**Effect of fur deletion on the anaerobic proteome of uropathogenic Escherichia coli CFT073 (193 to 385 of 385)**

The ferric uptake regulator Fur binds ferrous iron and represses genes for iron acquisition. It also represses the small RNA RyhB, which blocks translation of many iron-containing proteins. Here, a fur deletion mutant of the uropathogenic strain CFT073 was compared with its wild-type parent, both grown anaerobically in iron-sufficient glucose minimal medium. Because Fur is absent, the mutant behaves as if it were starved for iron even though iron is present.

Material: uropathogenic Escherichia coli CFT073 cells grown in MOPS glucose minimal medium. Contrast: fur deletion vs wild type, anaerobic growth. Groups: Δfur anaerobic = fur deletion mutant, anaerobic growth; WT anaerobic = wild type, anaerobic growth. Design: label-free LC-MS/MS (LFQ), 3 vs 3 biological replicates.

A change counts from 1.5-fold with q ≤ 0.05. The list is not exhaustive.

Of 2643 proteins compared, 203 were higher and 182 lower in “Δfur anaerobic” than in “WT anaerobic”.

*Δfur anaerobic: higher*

| gene name | accession | protein | fold change | q |
| --- | --- | --- | --- | --- |
| c1536 | A0A0H2V6T0 | Putative recombination protein Bet of prophage | 2.5× | 0.009 |
| c1843 | A0A0H2V8E1 | Glyceraldehyde-3-phosphate dehydrogenase | 2.5× | 0.002 |
| yeaG | P0ACY4 | Serine/threonine kinase YeaG | 2.4× | 0.0005 |
| ycgB | P29013 | Uncharacterized protein YcgB | 2.4× | 0.0009 |
| torT | P38683 | Periplasmic protein TorT | 2.3× | 0.05 |
| chaC | P39163 | Glutathione-specific gamma-glutamylcyclotransferase | 2.3× | 0.02 |
| citF | P75726 | Citrate lyase alpha chain | 2.3× | 0.003 |
| c1583 | A0A0H2V6Q2 | Putative tail component of prophage | 2.3× | 0.02 |
| yahK | P75691 | Aldehyde reductase YahK | 2.2× | 0.001 |
| potG | P31134 | Putrescine transport ATP-binding protein PotG | 2.2× | 0.003 |
| otsB | P31678 | Trehalose-6-phosphate phosphatase | 2.1× | 0.002 |
| sufS | P77444 | Cysteine desulfurase | 2.1× | 0.0002 |
| yhfG | P0ADX5 | Uncharacterized protein YhfG | 2.1× | 0.008 |
| puuC | P23883 | NADP/NAD-dependent aldehyde dehydrogenase PuuC | 2.1× | 0.03 |
| gadC | Q8FHG6 | Glutamate/gamma-aminobutyrate antiporter | 2.1× | 0.003 |
| tktB | A0A0H2VBT2 | Transketolase | 2.1× | 8e-05 |
| moaB | P0AEZ9 | Molybdenum cofactor biosynthesis protein B | 2.1× | 0.01 |
| eutB | P0AEJ6 | Ethanolamine ammonia-lyase large subunit | 2× | 0.04 |
| potF | A0A0H2V5M6 | Putrescine-binding periplasmic protein | 2× | 0.01 |
| sra | P68192 | Stationary-phase-induced ribosome-associated protein | 2× | 0.003 |
| poxB | P07003 | Pyruvate dehydrogenase [ubiquinone] | 2× | 3e-05 |
| ynhG | P76193 | Probable L,D-transpeptidase YnhG | 2× | 0.002 |
| talA | P0A868 | Transaldolase A | 2× | 3e-05 |
| clsB | Q8FJN9 | Cardiolipin synthase B | 2× | 0.05 |
| c0414 | A0A0H2V6L5 | 2,5-diketo-D-gluconic acid reductase A | 2× | 0.02 |
| c2454 | A0A0H2VAR3 | Condensation domain-containing protein | 2× | 0.05 |
| iraP | Q8FKE1 | Anti-adapter protein IraP | 2× | 0.0007 |
| c3746 | A0A0H2VDG6 | Methylglyoxal reductase DkgA | 2× | 0.04 |
| aidB | P33224 | Putative acyl-CoA dehydrogenase AidB | 1.9× | 0.0009 |
| yajO | P77735 | 1-deoxyxylulose-5-phosphate synthase YajO | 1.9× | 0.001 |
| ygaM | P0ADQ8 | Uncharacterized protein YgaM | 1.9× | 0.0007 |
| uspD | P0AAB8 | Universal stress protein D | 1.9× | 0.01 |
| slp | P37194 | Outer membrane protein Slp | 1.9× | 0.007 |
| ycaR | P0AAZ8 | UPF0434 protein YcaR | 1.9× | 0.002 |
| c1801 | A0A0H2V9F1 | Xaa-Pro dipeptidyl-peptidase-like domain-containing protein | 1.9× | 0.005 |
| narX | A0A0H2V759 | Sensor protein | 1.9× | 0.01 |
| arnA | Q8FFM1 | Bifunctional polymyxin resistance protein ArnA | 1.9× | 0.0002 |
| ybeL | P0AAU0 | Uncharacterized protein YbeL | 1.9× | 0.008 |
| kbp | P0ADE7 | Potassium binding protein Kbp | 1.9× | 0.0003 |
| yecA | P0AD05 | Uncharacterized protein YecA | 1.9× | 0.006 |
| hiuH | P76341 | 5-hydroxyisourate hydrolase | 1.9× | 0.05 |
| msrP | Q8FGI7 | Protein-methionine-sulfoxide reductase catalytic subunit MsrP | 1.9× | 0.003 |
| gadB | Q8FHG5 | Glutamate decarboxylase beta | 1.8× | 0.002 |
| polB | A0A0H2V3Y2 | DNA polymerase | 1.8× | 0.01 |
| ivy | P0AD59 | Inhibitor of vertebrate lysozyme | 1.8× | 0.0006 |
| nfo | Q8FFU0 | Probable endonuclease 4 | 1.8× | 0.04 |
| sufC | P77499 | Probable ATP-dependent transporter SufC | 1.8× | 0.002 |
| chaB | P0AE64 | Putative cation transport regulator ChaB | 1.8× | 0.02 |
| gadA | P69909 | Glutamate decarboxylase alpha | 1.8× | 0.0005 |
| ylaB | A0A0H2V6Y3 | cyclic-guanylate-specific phosphodiesterase | 1.8× | 0.04 |
| yhjG | P37645 | AsmA family protein YhjG | 1.7× | 0.001 |
| c1760 | A0A0H2V7A4 | Putative transcriptional repressor | 1.7× | 0.03 |
| ycaC | A0A0H2V7V2 | Protein ycaC | 1.7× | 0.0007 |
| yqjE | P64585 | Inner membrane protein YqjE | 1.7× | 0.04 |
| yfcH | A0A0H2V929 | Sugar nucleotide epimerase | 1.7× | 0.002 |
| treF | Q8FCI4 | Cytoplasmic trehalase | 1.7× | 0.02 |
| gcd | A0A0H2V459 | Glucose dehydrogenase | 1.7× | 0.0004 |
| hdeA | A0A0H2VEH1 | Acid stress chaperone HdeA | 1.7× | 0.02 |
| elaB | P0AEH6 | Protein ElaB | 1.7× | 0.01 |
| mgtA | P0ABB8 | Magnesium-transporting ATPase, P-type 1 | 1.7× | 0.04 |
| narL | P0AF29 | Nitrate/nitrite response regulator protein NarL | 1.7× | 0.006 |
| glgX | P15067 | Glycogen debranching enzyme | 1.7× | 0.002 |
| fic | P20605 | Probable protein adenylyltransferase Fic | 1.7× | 0.002 |
| sodC | P0AGD1 | Superoxide dismutase [Cu-Zn] | 1.7× | 0.003 |
| yodD | P64520 | Uncharacterized protein YodD | 1.7× | 0.008 |
| c4537 | A0A0H2VC65 | Putative conserved protein | 1.7× | 0.02 |
| glgP | A0A0H2VE86 | Alpha-1,4 glucan phosphorylase | 1.7× | 0.0002 |
| rfaP | A0A0H2VBZ4 | Lipopolysaccharide core heptose(I) kinase | 1.7× | 0.004 |
| alaC | P77434 | Glutamate-pyruvate aminotransferase AlaC | 1.7× | 0.002 |
| tam | Q8FHF2 | Trans-aconitate 2-methyltransferase | 1.7× | 0.02 |
| ybhB | P12994 | UPF0098 protein YbhB | 1.7× | 0.04 |
| uvrB | P0A8F8 | UvrABC system protein B | 1.7× | 0.0008 |
| cpdA | P0AEW4 | 3',5'-cyclic adenosine monophosphate phosphodiesterase CpdA | 1.7× | 0.006 |
| amyA | A0A0H2V829 | Cytoplasmic alpha-amylase | 1.6× | 0.0008 |
| yieF | A0A0H2VCR5 | Quinone reductase | 1.6× | 0.001 |
| yfcG | P77526 | Disulfide-bond oxidoreductase YfcG | 1.6× | 0.008 |
| dsdA | P00926 | D-serine dehydratase | 1.6× | 0.03 |
| gabD | A0A0H2V9R6 | Succinate-semialdehyde dehydrogenase (NADP+) | 1.6× | 0.0004 |
| glnD | P27249 | Bifunctional uridylyltransferase/uridylyl-removing enzyme | 1.6× | 0.002 |
| glsA1 | P77454 | Glutaminase 1 | 1.6× | 0.02 |
| c1451 | A0A0H2V6F5 | Putative capsid protein of prophage | 1.6× | 0.004 |
| argI | Q8FAD6 | Ornithine carbamoyltransferase | 1.6× | 0.002 |
| blc | P0A901 | Outer membrane lipoprotein Blc | 1.6× | 0.01 |
| yfgC | A0A0H2V9K6 | Beta-barrel assembly-enhancing protease | 1.6× | 0.02 |
| hdeB | P0AET3 | Acid stress chaperone HdeB | 1.6× | 0.003 |
| c3150 | A0A0H2V9V8 | Lambda-like tail fibre protein N-terminal domain-containing protein | 1.6× | 0.04 |
| dld | P06149 | Quinone-dependent D-lactate dehydrogenase | 1.6× | 0.002 |
| cdd | Q8FFV3 | Cytidine deaminase | 1.6× | 0.006 |
| grxB | P0AC60 | Glutaredoxin 2 | 1.6× | 0.0002 |
| c1140 | P0A8G7 | NAD(P)H dehydrogenase (quinone) | 1.6× | 0.0007 |
| c2450 | A0A0H2V8G1 | Colibactin self-protection protein ClbS | 1.6× | 0.01 |
| sufB | P77522 | Iron-sulfur cluster assembly protein SufB | 1.6× | 0.005 |
| uspC | Q8FGN7 | Universal stress protein C | 1.6× | 0.03 |
| ytfQ | P39325 | Galactofuranose-binding protein YtfQ | 1.6× | 0.001 |
| lrhA | A0A0H2V9A1 | Probable HTH-type transcriptional regulator LrhA | 1.5× | 0.03 |
| slt | P0AGC3 | Soluble lytic murein transglycosylase | 1.5× | 0.02 |
| glgC | P0A6V2 | Glucose-1-phosphate adenylyltransferase | 1.5× | 0.006 |
| erfK | A0A0H2V9U4 | Protein erfK/srfK | 1.5× | 0.03 |
| ybdK | Q8FK30 | Putative glutamate--cysteine ligase 2 | 1.5× | 0.02 |
| hdhA | A0A0H2V7R9 | 7alpha-hydroxysteroid dehydrogenase | 1.5× | 0.001 |
| psiF | P0AFM5 | Phosphate starvation-inducible protein PsiF | 1.5× | 0.002 |
| ais | Q8FFM4 | Lipopolysaccharide core heptose(II)-phosphate phosphatase | 1.5× | 0.01 |
| deoC | P0A6L1 | Deoxyribose-phosphate aldolase | 1.5× | 0.002 |
| yciG | P21361 | Uncharacterized protein YciG | 1.5× | 0.01 |
| clpB | P63286 | Chaperone protein ClpB | 1.5× | 0.0004 |
| otsA | P31677 | Trehalose-6-phosphate synthase | 1.5× | 0.003 |
| ykgC | A0A0H2V4L2 | Probable pyridine nucleotide-disulfide oxidoreductase ykgC | 1.5× | 0.004 |

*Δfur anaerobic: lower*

| gene name | accession | protein | fold change | q |
| --- | --- | --- | --- | --- |
| c5424 | A0A0H2VDS2 | site-specific DNA-methyltransferase (adenine-specific) | 2.4× | 0.01 |
| iscA | P0AAC9 | Iron-binding protein IscA | 2.4× | 0.002 |
| yeaE | A0A0H2V7V4 | NADP-dependent oxidoreductase domain-containing protein | 2.3× | 0.005 |
| miaB | P0AEI2 | tRNA-2-methylthio-N(6)-dimethylallyladenosine synthase | 2.3× | 0.0002 |
| cysW | P0AEB1 | Sulfate transport system permease protein CysW | 2.3× | 0.0009 |
| nuoA | P0AFC4 | NADH-quinone oxidoreductase subunit A | 2.3× | 0.003 |
| c3694 | A0A0H2VDC9 | Glycosyl transferase family 1 domain-containing protein | 2.2× | 0.0005 |
| hscA | Q8FF44 | Chaperone protein HscA | 2.2× | 8e-05 |
| pflA | P0A9N5 | Pyruvate formate-lyase 1-activating enzyme | 2.2× | 0.0001 |
| azoR | Q8FHN0 | FMN-dependent NADH:quinone oxidoreductase | 2.1× | 0.0006 |
| grxD | P0AC70 | Glutaredoxin 4 | 2.1× | 0.001 |
| fis | P0A6R4 | DNA-binding protein Fis | 2.1× | 0.0001 |
| c5423 | A0A0H2VFF1 | Putative restriction modification enzyme S subunit | 2.1× | 0.03 |
| yecH | P46887 | Uncharacterized protein YecH | 2.1× | 0.01 |
| pepB | P37095 | Peptidase B | 2× | 4e-05 |
| dinI | P0ABR2 | DNA damage-inducible protein I | 2× | 0.03 |
| metR | A0A0H2VCX2 | HTH-type transcriptional regulator MetR | 2× | 0.001 |
| cydA | P0ABK0 | Cytochrome bd-I ubiquinol oxidase subunit 1 | 2× | 0.003 |
| gpmI | P37689 | 2,3-bisphosphoglycerate-independent phosphoglycerate mutase | 2× | 0.01 |
| pyrE | P0A7E4 | Orotate phosphoribosyltransferase | 2× | 0.0004 |
| emrA | P27303 | Multidrug export protein EmrA | 2× | 0.002 |
| ompF | A0A0H2V5Q9 | Outer membrane protein F | 2× | 0.007 |
| lasT | P37005 | Uncharacterized tRNA/rRNA methyltransferase LasT | 1.9× | 0.02 |
| hmp | Q8FF30 | Flavohemoprotein | 1.9× | 0.008 |
| rsmB | P36929 | Ribosomal RNA small subunit methyltransferase B | 1.9× | 0.01 |
| ydbK | A0A0H2V771 | Pyruvate-flavodoxin oxidoreductase | 1.9× | 0.0001 |
| narH | A0A0H2V6X0 | nitrate reductase (quinone) | 1.9× | 0.008 |
| nagZ | P75949 | Beta-hexosaminidase | 1.9× | 0.0004 |
| ynjE | P78067 | Thiosulfate sulfurtransferase YnjE | 1.9× | 0.0003 |
| narG | P09152 | Respiratory nitrate reductase 1 alpha chain | 1.9× | 0.0009 |
| dxs | P77488 | 1-deoxy-D-xylulose-5-phosphate synthase | 1.9× | 0.001 |
| fhlA | P19323 | Formate hydrogenlyase transcriptional activator FhlA | 1.9× | 0.03 |
| ccmF | P33927 | Cytochrome c-type biogenesis protein CcmF | 1.9× | 0.01 |
| hemN | P32131 | Oxygen-independent coproporphyrinogen III oxidase | 1.9× | 0.002 |
| gltB | P09831 | Glutamate synthase [NADPH] large chain | 1.8× | 2e-05 |
| ugpB | P0AG80 | sn-glycerol-3-phosphate-binding periplasmic protein UgpB | 1.8× | 0.001 |
| cysJ | P38038 | Sulfite reductase [NADPH] flavoprotein alpha-component | 1.8× | 0.003 |
| dcuA | P0ABN6 | C4-dicarboxylate transporter DcuA | 1.8× | 0.02 |
| yheS | A0A0H2VBH0 | Probable ATP-binding protein YheS | 1.8× | 0.0001 |
| leuB | Q8FL76 | 3-isopropylmalate dehydrogenase | 1.8× | 0.0006 |
| napA | Q8CVW4 | Periplasmic nitrate reductase | 1.8× | 0.0004 |
| metH | A0A0H2VCW7 | Methionine synthase | 1.8× | 0.0006 |
| manZ | P69805 | PTS system mannose-specific EIID component | 1.8× | 0.01 |
| mrp | P0AF09 | Iron-sulfur cluster carrier protein | 1.8× | 0.0003 |
| c3693 | A0A0H2VAZ5 | PLP-dependent lyase/thiolase | 1.8× | 0.006 |
| tsx | P0A927 | Nucleoside-specific channel-forming protein Tsx | 1.8× | 0.03 |
| metF | P0AEZ1 | 5,10-methylenetetrahydrofolate reductase | 1.7× | 0.003 |
| gltD | P09832 | Glutamate synthase [NADPH] small chain | 1.7× | 0.0003 |
| malE | A0A0H2VCY6 | Maltodextrin-binding protein | 1.7× | 0.03 |
| manY | P69802 | PTS system mannose-specific EIIC component | 1.7× | 0.03 |
| hypE | P24193 | Carbamoyl dehydratase HypE | 1.7× | 0.001 |
| c4494 | A0A0H2VDP8 | Putative transcriptional regulator | 1.7× | 0.02 |
| yrfG | P64636 | GMP/IMP nucleotidase YrfG | 1.7× | 0.02 |
| livK | P04816 | Leucine-specific-binding protein | 1.7× | 0.001 |
| aroG | P0AB91 | Phospho-2-dehydro-3-deoxyheptonate aldolase, Phe-sensitive | 1.7× | 6e-05 |
| glmS | Q8FBT4 | Glutamine--fructose-6-phosphate aminotransferase [isomerizing] | 1.7× | 0.0004 |
| c3696 | A0A0H2VCB7 | Putative glycerol-3-phosphate cytidyltransferase | 1.7× | 0.002 |
| ybdL | A0A0H2V538 | Hypothetical aminotransferase ybdL | 1.7× | 0.002 |
| glcB | P37330 | Malate synthase G | 1.7× | 0.01 |
| yieG | A0A0H2VF69 | Adenine permease PurP | 1.7× | 0.03 |
| ilvA | A0A0H2VF90 | L-threonine dehydratase | 1.6× | 0.0004 |
| sseB | P0AFZ1 | Protein SseB | 1.6× | 0.008 |
| livM | P22729 | High-affinity branched-chain amino acid transport system permease protein LivM | 1.6× | 0.02 |
| cysE | P0A9D5 | Serine acetyltransferase | 1.6× | 0.006 |
| metQ | P28635 | D-methionine-binding lipoprotein MetQ | 1.6× | 0.04 |
| btuB | Q8CVJ0 | Vitamin B12 transporter BtuB | 1.6× | 0.01 |
| yacK | A0A0H2V447 | Multicopper oxidase CueO | 1.6× | 0.01 |
| acnB | P36683 | Aconitate hydratase B | 1.6× | 0.002 |
| cbl | A0A0H2V8C7 | Transcriptional regulator cbl | 1.6× | 0.003 |
| hcxA | P45579 | Hydroxycarboxylate dehydrogenase A | 1.6× | 0.01 |
| yieP | P31475 | Uncharacterized HTH-type transcriptional regulator YieP | 1.6× | 0.02 |
| lipA | P60717 | Lipoyl synthase | 1.6× | 0.002 |
| hexR | P46118 | HTH-type transcriptional regulator HexR | 1.6× | 0.02 |
| yjgK | A0A0H2VDN4 | Protein yjgK | 1.6× | 0.04 |
| prfC | P0A7I5 | Peptide chain release factor 3 | 1.6× | 0.0004 |
| uraA | P0AGM7 | Uracil permease | 1.6× | 0.01 |
| yciH | P08245 | Uncharacterized protein YciH | 1.6× | 0.009 |
| cysA | Q8FFB3 | Sulfate/thiosulfate import ATP-binding protein CysA | 1.5× | 0.007 |
| codA | P25524 | Cytosine deaminase | 1.5× | 0.003 |
| leuD | Q8FL79 | 3-isopropylmalate dehydratase small subunit | 1.5× | 0.003 |
| yciA | P0A8Z1 | Acyl-CoA thioester hydrolase YciA | 1.5× | 0.008 |
| erpA | P0ACC4 | Iron-sulfur cluster insertion protein ErpA | 1.5× | 0.02 |
| trmA | Q8CXW3 | tRNA/tmRNA (uracil-C(5))-methyltransferase | 1.5× | 0.004 |
| metAS | Q8FB64 | Homoserine O-succinyltransferase | 1.5× | 0.005 |
| proC | P0A9L8 | Pyrroline-5-carboxylate reductase | 1.5× | 0.04 |
| cspE | P0A973 | Cold shock-like protein CspE | 1.5× | 0.005 |